**Proteins co-purifying with photocrosslinkable myc-tagged EMC1 from human HEK293T cells, compared with empty-vector control pull-downs (1 to 240 of 481)**

The ER membrane protein complex (EMC) inserts transmembrane domains into the endoplasmic reticulum membrane and also acts as an intramembrane chaperone for newly made membrane proteins. Its EMC1 subunit contributes a single transmembrane helix to the client-binding site. Here, HEK293T cells expressed myc-tagged EMC1 carrying the photoreactive amino acid p-benzoyl-phenylalanine (Bpa), incorporated by amber-codon suppression at one of three positions, so that UV light could covalently trap nearby proteins. Anti-myc pull-downs were compared with pull-downs from cells transfected with an empty vector.

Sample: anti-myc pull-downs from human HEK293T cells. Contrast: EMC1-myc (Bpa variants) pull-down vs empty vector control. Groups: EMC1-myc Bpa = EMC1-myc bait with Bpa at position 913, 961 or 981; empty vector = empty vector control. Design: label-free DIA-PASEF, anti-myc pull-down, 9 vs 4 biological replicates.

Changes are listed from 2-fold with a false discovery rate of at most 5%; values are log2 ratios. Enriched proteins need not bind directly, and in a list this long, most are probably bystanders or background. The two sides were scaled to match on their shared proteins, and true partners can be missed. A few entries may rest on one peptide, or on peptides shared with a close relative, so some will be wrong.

Of 5830 proteins tested, 481 were enriched.

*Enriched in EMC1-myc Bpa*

| Symbol | Protein name | Log2 ratio | Consistent replicates |
| --- | --- | --- | --- |
| TMX4 | Thioredoxin-related transmembrane protein 4 | +4.5 | 9/9 |
| FUCA2 | Plasma alpha-L-fucosidase | +4.4 | 9/9 |
| TMX1 | Thioredoxin-related transmembrane protein 1 | +4.4 | 9/9 |
| SSR4 | Translocon-associated protein subunit delta | +4.3 | 9/9 |
| CCDC134 | Coiled-coil domain-containing protein 134 | +4.1 | 9/9 |
| STT3A | Dolichyl-diphosphooligosaccharide--protein glycosyltransferase subunit STT3A | +4.0 | 9/9 |
| TMED5 | Transmembrane emp24 domain-containing protein 5 | +3.9 | 9/9 |
| UGT8 | 2-hydroxyacylsphingosine 1-beta-galactosyltransferase | +3.9 | 9/9 |
| GPX8 | Probable glutathione peroxidase 8 | +3.9 | 9/9 |
| TOR1AIP2 | Torsin-1A-interacting protein 2 | +3.7 | 9/9 |
| NCSTN | Nicastrin | +3.6 | 9/9 |
| EMC6 | ER membrane protein complex subunit 6 | +3.6 | 9/9 |
| ATP6AP1 | V-type proton ATPase subunit S1 | +3.5 | 9/9 |
| DDOST | Dolichyl-diphosphooligosaccharide--protein glycosyltransferase 48 kDa subunit | +3.5 | 9/9 |
| ATP1B3 | Sodium/potassium-transporting ATPase subunit beta-3 | +3.5 | 9/9 |
| STT3B | Dolichyl-diphosphooligosaccharide--protein glycosyltransferase subunit STT3B | +3.4 | 9/9 |
| TMTC3 | Protein O-mannosyl-transferase TMTC3 | +3.3 | 9/9 |
| SLC3A2 | Amino acid transporter heavy chain SLC3A2 | +3.3 | 9/9 |
| PRADC1 | Protease-associated domain-containing protein 1 | +3.3 | 9/9 |
| CANX | Calnexin | +3.3 | 9/9 |
| SIL1 | Nucleotide exchange factor SIL1 | +3.3 | 9/9 |
| TMEM43 | Transmembrane protein 43 | +3.2 | 9/9 |
| WLS | Protein wntless homolog | +3.2 | 9/9 |
| NOMO1 | BOS complex subunit NOMO1 | +3.2 | 9/9 |
| HOMEZ | Homeobox and leucine zipper protein Homez | +3.1 | 2/2 |
| PSAP | Prosaposin | +3.1 | 9/9 |
| PIGK | GPI-anchor transamidase | +3.1 | 9/9 |
| DIPK2A | Divergent protein kinase domain 2A | +3.1 | 9/9 |
| MAGT1 | Dolichyl-diphosphooligosaccharide--protein glycosyltransferase subunit MAGT1 | +3.1 | 9/9 |
| OS9 | Protein OS-9 | +3.0 | 9/9 |
| B3GAT3 | Galactosylgalactosylxylosylprotein 3-beta-glucuronosyltransferase 3 | +3.0 | 8/8 |
| GET3 | ATPase GET3 | +3.0 | 9/9 |
| SPCS3 | Signal peptidase complex subunit 3 | +3.0 | 9/9 |
| TMEM38B | Trimeric intracellular cation channel type B | +3.0 | 9/9 |
| RPS25 | Small ribosomal subunit protein eS25 | +3.0 | 9/9 |
| SELENOK | Selenoprotein K | +2.8 | 9/9 |
| PIGG | GPI ethanolamine phosphate transferase 2, catalytic subunit | +2.8 | 9/9 |
| GANAB | Neutral alpha-glucosidase AB | +2.8 | 9/9 |
| CALR | Calreticulin | +2.7 | 9/9 |
| Q6AWC8 | Putative uncharacterized protein LOC100129027 | +2.7 | 9/9 |
| ABHD12 | Lysophosphatidylserine lipase ABHD12 | +2.7 | 9/9 |
| ACTB | Actin, cytoplasmic 1 | +2.7 | 9/9 |
| MRPL57 | Large ribosomal subunit protein mL63 | +2.6 | 9/9 |
| MLEC | Malectin | +2.6 | 9/9 |
| ASPH | Aspartyl/asparaginyl beta-hydroxylase | +2.6 | 9/9 |
| PIGO | GPI ethanolamine phosphate transferase 3, catalytic subunit | +2.6 | 9/9 |
| EXT2 | Exostosin-2 | +2.6 | 9/9 |
| RPN2 | Dolichyl-diphosphooligosaccharide--protein glycosyltransferase subunit 2 | +2.5 | 9/9 |
| RPN1 | Dolichyl-diphosphooligosaccharide--protein glycosyltransferase subunit 1 | +2.5 | 9/9 |
| GET4 | Golgi to ER traffic protein 4 homolog | +2.5 | 9/9 |
| RPL39/RPL39P5 | Large ribosomal subunit protein eL39 | +2.5 | 9/9 |
| BAG6 | Large proline-rich protein BAG6 | +2.5 | 9/9 |
| XXYLT1 | Xyloside xylosyltransferase 1 | +2.5 | 9/9 |
| HLA-E | HLA class I histocompatibility antigen, alpha chain E | +2.5 | 8/9 |
| PLD3 | 5'-3' exonuclease PLD3 | +2.5 | 9/9 |
| EMC4 | ER membrane protein complex subunit 4 | +2.4 | 9/9 |
| ATP6AP2 | Renin receptor | +2.4 | 9/9 |
| HEXA | Beta-hexosaminidase subunit alpha | +2.4 | 9/9 |
| VKORC1L1 | Vitamin K epoxide reductase complex subunit 1-like protein 1 | +2.4 | 9/9 |
| IGF2R | Cation-independent mannose-6-phosphate receptor | +2.4 | 9/9 |
| CTSD | Cathepsin D | +2.4 | 9/9 |
| TMPPE | Transmembrane protein with metallophosphoesterase domain | +2.4 | 9/9 |
| SERPINB5 | Serpin B5 | +2.4 | 8/8 |
| TFRC | Transferrin receptor protein 1 | +2.4 | 9/9 |
| TTC17 | Tetratricopeptide repeat protein 17 | +2.3 | 9/9 |
| GLA | Alpha-galactosidase A | +2.3 | 9/9 |
| MOGS | Mannosyl-oligosaccharide glucosidase | +2.3 | 9/9 |
| SGTA | Small glutamine-rich tetratricopeptide repeat-containing protein alpha | +2.3 | 9/9 |
| NOL7 | U3 small nucleolar RNA-associated protein NOL7 | +2.3 | 9/9 |
| SEC11A | Signal peptidase complex catalytic subunit SEC11A | +2.3 | 9/9 |
| BLOC1S2 | Biogenesis of lysosome-related organelles complex 1 subunit 2 | +2.3 | 9/9 |
| UBL4A | Ubiquitin-like protein 4A | +2.3 | 9/9 |
| PCYOX1L | Prenylcysteine oxidase 1-like | +2.3 | 9/9 |
| MGAT1 | Alpha-1,3-mannosyl-glycoprotein 2-beta-N-acetylglucosaminyltransferase | +2.3 | 9/9 |
| LAMP2 | Lysosome-associated membrane glycoprotein 2 | +2.3 | 9/9 |
| GPC6 | Glypican-6 | +2.3 | 9/9 |
| TCTN3 | Tectonic-3 | +2.3 | 9/9 |
| RPL22 | Large ribosomal subunit protein eL22 | +2.3 | 9/9 |
| TOR1AIP1 | Torsin-1A-interacting protein 1 | +2.3 | 9/9 |
| RPS29 | Small ribosomal subunit protein uS14 | +2.3 | 9/9 |
| NCLN | BOS complex subunit NCLN | +2.2 | 9/9 |
| PGAP1 | GPI inositol-deacylase | +2.2 | 9/9 |
| COLEC10 | Collectin-10 | +2.2 | 9/9 |
| ARF4 | ADP-ribosylation factor 4 | +2.2 | 9/9 |
| SCPEP1 | Retinoid-inducible serine carboxypeptidase | +2.2 | 9/9 |
| TMX3 | Protein disulfide-isomerase TMX3 | +2.2 | 9/9 |
| CKAP4 | Cytoskeleton-associated protein 4 | +2.2 | 9/9 |
| HSPA6 | Heat shock 70 kDa protein 6 | +2.2 | 9/9 |
| QPCTL | Glutaminyl-peptide cyclotransferase-like protein | +2.1 | 9/9 |
| HM13 | Signal peptide peptidase | +2.1 | 9/9 |
| C11orf98 | Uncharacterized protein C11orf98 | +2.1 | 9/9 |
| HSP90B1 | Endoplasmin | +2.1 | 9/9 |
| LGALS7 | Galectin-7 | +2.1 | 9/9 |
| RPL31 | Large ribosomal subunit protein eL31 | +2.1 | 9/9 |
| DAD1 | Dolichyl-diphosphooligosaccharide--protein glycosyltransferase subunit DAD1 | +2.1 | 9/9 |
| MFGE8 | Lactadherin | +2.1 | 9/9 |
| ITGB1 | Integrin beta-1 | +2.1 | 9/9 |
| DHCR7 | 7-dehydrocholesterol reductase | +2.1 | 9/9 |
| MYDGF | Myeloid-derived growth factor | +2.0 | 9/9 |
| RBM42 | RNA-binding protein 42 | +2.0 | 9/9 |
| FUCA1 | Tissue alpha-L-fucosidase | +2.0 | 9/9 |
| EI24 | Etoposide-induced protein 2.4 homolog | +2.0 | 9/9 |
| ERLEC1 | Endoplasmic reticulum lectin 1 | +2.0 | 9/9 |
| PRAF2 | PRA1 family protein 2 | +2.0 | 9/9 |
| CLPTM1L | Lipid scramblase CLPTM1L | +2.0 | 9/9 |
| HEXB | Beta-hexosaminidase subunit beta | +2.0 | 9/9 |
| ZNF292 | Zinc finger protein 292 | +2.0 | 9/9 |
| PRKCSH | Glucosidase 2 subunit beta | +2.0 | 9/9 |
| TMED10 | Transmembrane emp24 domain-containing protein 10 | +2.0 | 9/9 |
| MOXD1 | DBH-like monooxygenase protein 1 | +2.0 | 9/9 |
| CNNM3 | Metal transporter CNNM3 | +2.0 | 9/9 |
| TXNDC16 | Thioredoxin domain-containing protein 16 | +2.0 | 9/9 |
| GUSB | Beta-glucuronidase | +2.0 | 9/9 |
| PRDX4 | Peroxiredoxin-4 | +1.9 | 9/9 |
| RPS15 | Small ribosomal subunit protein uS19 | +1.9 | 9/9 |
| NUDT8 | Mitochondrial coenzyme A diphosphatase NUDT8 | +1.9 | 9/9 |
| SEC63 | Translocation protein SEC63 homolog | +1.9 | 9/9 |
| PIGT | GPI-anchor transamidase component PIGT | +1.9 | 9/9 |
| S100A8 | Protein S100-A8 | +1.9 | 9/9 |
| TTC13 | Tetratricopeptide repeat protein 13 | +1.9 | 9/9 |
| GGH | Gamma-glutamyl hydrolase | +1.9 | 9/9 |
| OSTC | Oligosaccharyltransferase complex subunit OSTC | +1.9 | 9/9 |
| TECR | Very-long-chain enoyl-CoA reductase | +1.9 | 9/9 |
| MESD | LRP chaperone MESD | +1.9 | 9/9 |
| CPD | Carboxypeptidase D | +1.9 | 9/9 |
| EDEM3 | ER degradation-enhancing alpha-mannosidase-like protein 3 | +1.9 | 9/9 |
| FAM133B | Protein FAM133B | +1.9 | 9/9 |
| SPATA6 | Spermatogenesis-associated protein 6 | +1.9 | 7/7 |
| RPS18 | Small ribosomal subunit protein uS13 | +1.8 | 9/9 |
| LPAR1 | Lysophosphatidic acid receptor 1 | +1.8 | 7/7 |
| CLPTM1 | Putative lipid scramblase CLPTM1 | +1.8 | 9/9 |
| SUMF2 | Inactive C-alpha-formylglycine-generating enzyme 2 | +1.8 | 9/9 |
| DUS4L | tRNA-dihydrouridine(20a/20b) synthase [NAD(P)+]-like | +1.8 | 6/6 |
| SLC25A6 | ADP/ATP translocase 3 | +1.8 | 9/9 |
| LMF2 | Lipase maturation factor 2 | +1.8 | 9/9 |
| MAN2B1 | Lysosomal alpha-mannosidase | +1.8 | 9/9 |
| SELENOF | Selenoprotein F | +1.8 | 9/9 |
| NEU1 | Sialidase-1 | +1.8 | 9/9 |
| RPS16 | Small ribosomal subunit protein uS9 | +1.8 | 9/9 |
| CHID1 | Chitinase domain-containing protein 1 | +1.8 | 9/9 |
| SURF4 | Surfeit locus protein 4 | +1.8 | 9/9 |
| ANXA1 | Annexin A1 | +1.8 | 9/9 |
| MAL2 | Protein MAL2 | +1.8 | 9/9 |
| PPIB | Peptidyl-prolyl cis-trans isomerase B | +1.8 | 9/9 |
| SLC25A3 | Phosphate carrier protein, mitochondrial | +1.8 | 9/9 |
| PCYOX1 | Prenylcysteine oxidase 1 | +1.8 | 9/9 |
| PON2 | Serum paraoxonase/arylesterase 2 | +1.8 | 9/9 |
| TAF9B | Transcription initiation factor TFIID subunit 9B | +1.8 | 9/9 |
| NFKBIL1 | NF-kappa-B inhibitor-like protein 1 | +1.8 | 9/9 |
| MED7 | Mediator of RNA polymerase II transcription subunit 7 | +1.8 | 9/9 |
| CNPY2 | Protein canopy homolog 2 | +1.8 | 9/9 |
| LYAR | Cell growth-regulating nucleolar protein | +1.8 | 9/9 |
| COCH | Cochlin | +1.8 | 9/9 |
| TM9SF4 | Transmembrane 9 superfamily member 4 | +1.8 | 9/9 |
| TMCO1 | Calcium load-activated calcium channel | +1.8 | 9/9 |
| FKBP2 | Peptidyl-prolyl cis-trans isomerase FKBP2 | +1.8 | 9/9 |
| PTRH2 | Peptidyl-tRNA hydrolase 2, mitochondrial | +1.8 | 9/9 |
| HLA-C | HLA class I histocompatibility antigen, C alpha chain | +1.8 | 9/9 |
| DNM1 | Dynamin-1 | +1.8 | 9/9 |
| GEMIN7 | Gem-associated protein 7 | +1.8 | 9/9 |
| ZNF845 | Zinc finger protein 845 | +1.8 | 9/9 |
| POLR3GL | DNA-directed RNA polymerase III subunit RPC7-like | +1.8 | 9/9 |
| HAL | Histidine ammonia-lyase | +1.7 | 9/9 |
| ATP6V0A1 | V-type proton ATPase 116 kDa subunit a 1 | +1.7 | 9/9 |
| COL18A1 | Collagen alpha-1(XVIII) chain | +1.7 | 9/9 |
| POLR1F | DNA-directed RNA polymerase I subunit RPA43 | +1.7 | 9/9 |
| LMAN2 | Vesicular integral-membrane protein VIP36 | +1.7 | 9/9 |
| NAXE | NAD(P)H-hydrate epimerase | +1.7 | 9/9 |
| HYOU1 | Hypoxia up-regulated protein 1 | +1.7 | 9/9 |
| FKBP10 | Peptidyl-prolyl cis-trans isomerase FKBP10 | +1.7 | 9/9 |
| GALNS | N-acetylgalactosamine-6-sulfatase | +1.7 | 8/8 |
| GLB1 | Beta-galactosidase | +1.7 | 9/9 |
| ERLIN2 | Erlin-2 | +1.7 | 9/9 |
| SNRNP35 | U11/U12 small nuclear ribonucleoprotein 35 kDa protein | +1.7 | 5/5 |
| H4C1 | Histone H4 | +1.7 | 9/9 |
| MAN1A1 | Mannosyl-oligosaccharide 1,2-alpha-mannosidase IA | +1.7 | 9/9 |
| SYPL1 | Synaptophysin-like protein 1 | +1.7 | 9/9 |
| RDH11 | Retinol dehydrogenase 11 | +1.7 | 9/9 |
| CDH6 | Cadherin-6 | +1.7 | 9/9 |
| PRCP | Lysosomal Pro-X carboxypeptidase | +1.7 | 9/9 |
| FAM32A | Protein FAM32A | +1.7 | 9/9 |
| PIGS | GPI-anchor transamidase component PIGS | +1.7 | 9/9 |
| PPIC | Peptidyl-prolyl cis-trans isomerase C | +1.7 | 8/9 |
| SSR1 | Translocon-associated protein subunit alpha | +1.7 | 9/9 |
| CDH11 | Cadherin-11 | +1.7 | 9/9 |
| LAMB1 | Laminin subunit beta-1 | +1.7 | 9/9 |
| SEC61A1 | Protein transport protein Sec61 subunit alpha isoform 1 | +1.7 | 9/9 |
| ECM1 | Extracellular matrix protein 1 | +1.7 | 9/9 |
| NSA2 | Ribosome biogenesis protein NSA2 homolog | +1.7 | 9/9 |
| CHPF | Chondroitin sulfate synthase 2 | +1.6 | 9/9 |
| CYB5R3 | NADH-cytochrome b5 reductase 3 | +1.6 | 9/9 |
| B3GALT6 | Beta-1,3-galactosyltransferase 6 | +1.6 | 9/9 |
| ERP44 | Endoplasmic reticulum resident protein 44 | +1.6 | 9/9 |
| BPIFA1 | BPI fold-containing family A member 1 | +1.6 | 9/9 |
| RPS13 | Small ribosomal subunit protein uS15 | +1.6 | 9/9 |
| IL17RA | Interleukin-17 receptor A | +1.6 | 9/9 |
| B3GALNT2 | UDP-GalNAc:beta-1,3-N-acetylgalactosaminyltransferase 2 | +1.6 | 4/4 |
| ASAH1 | Acid ceramidase | +1.6 | 9/9 |
| ARMC8 | Armadillo repeat-containing protein 8 | +1.6 | 9/9 |

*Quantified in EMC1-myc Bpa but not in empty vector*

| Gene name | Protein | Replicates detected |
| --- | --- | --- |
| ALG8 | Probable dolichyl pyrophosphate Glc1Man9GlcNAc2 alpha-1,3-glucosyltransferase | 9/9 |
| DNAJC3 | DnaJ homolog subfamily C member 3 | 9/9 |
| FKBP14 | Peptidyl-prolyl cis-trans isomerase FKBP14 | 9/9 |
| HSPA13 | Heat shock 70 kDa protein 13 | 9/9 |
| FAM3A | Protein FAM3A | 9/9 |
| NICOL1 | NELL2-interacting cell ontogeny regulator 1 | 8/9 |
| CYB5D2 | Neuferricin | 8/9 |
| PPT2 | HCG1999928, isoform CRA_a | 8/9 |
| GAA | Lysosomal alpha-glucosidase | 9/9 |
| FAM234B | Protein FAM234B | 8/9 |
| PACC1 | Proton-activated chloride channel | 9/9 |
| SEC11C | Signal peptidase complex catalytic subunit SEC11C | 9/9 |
| SCARB2 | Lysosome membrane protein 2 | 8/9 |
| E9PSI1 | Transmembrane 9 superfamily member | 8/9 |
| C1GALT1C1 | C1GALT1-specific chaperone 1 | 9/9 |
| DDR2 | Discoidin domain-containing receptor 2 | 9/9 |
| CCPG1 | Cell cycle progression protein 1 | 9/9 |
| MMGT1 | ER membrane protein complex subunit 5 | 8/9 |
| MMP2 | 72 kDa type IV collagenase | 8/9 |
| GLT8D1 | Glycosyltransferase 8 domain-containing protein 1 | 9/9 |
| SORT1 | Sortilin | 8/9 |
| MRPL58 | Large ribosomal subunit protein mL62 | 8/9 |
| PGAP4 | GPI-N-acetylgalactosamine transferase PGAP4 | 9/9 |
| BTN2A1/BTN2A2 | Butyrophilin subfamily 2 member A1 | 9/9 |
| ALG9 | Alpha-1,2-mannosyltransferase ALG9 | 8/9 |
| POMT1 | Protein O-mannosyl-transferase 1 | 9/9 |
| PIGM | GPI alpha-1,4-mannosyltransferase I, catalytic subunit | 8/9 |
| LPCAT3 | Lysophospholipid acyltransferase 5 | 8/9 |
| DPY19L1 | Protein C-mannosyl-transferase DPY19L1 | 9/9 |
| TOR1A | Torsin-1A | 9/9 |
| TMEM259 | Membralin | 8/9 |
| CEBPZ | CCAAT/enhancer-binding protein zeta | 8/9 |
| FBXO6 | F-box only protein 6 | 9/9 |
| ALG3 | Dol-P-Man:Man(5)GlcNAc(2)-PP-Dol alpha-1,3-mannosyltransferase | 9/9 |
| TMEM59 | Transmembrane protein 59 | 9/9 |
| NHLRC3 | NHL repeat-containing protein 3 | 9/9 |
| KRTCAP2 | Dolichyl-diphosphooligosaccharide--protein glycosyltransferase subunit KCP2 | 9/9 |
| APOL2 | Apolipoprotein L2 | 8/9 |
| MRPL48 | Large ribosomal subunit protein mL48 | 9/9 |
| MR1 | Major histocompatibility complex class I-related protein 1 | 9/9 |
| EDEM2 | ER degradation-enhancing alpha-mannosidase-like protein 2 | 8/9 |

The enriched proteins are mostly ER membrane and secretory-pathway proteins, including the EMC subunit EMC6, several oligosaccharyltransferase components (STT3A, STT3B, DDOST, OSTC), the translocon-associated protein SSR4 and calnexin. Membrane proteins that the study goes on to test as EMC chaperone clients, such as TMX4, GPX8, TOR1AIP2 and SLC3A2, are among the strongest hits. The list measures enrichment over a control pull-down and mixes stable complex partners, crosslinked clients and some background binders, so it does not reflect abundance in the cell.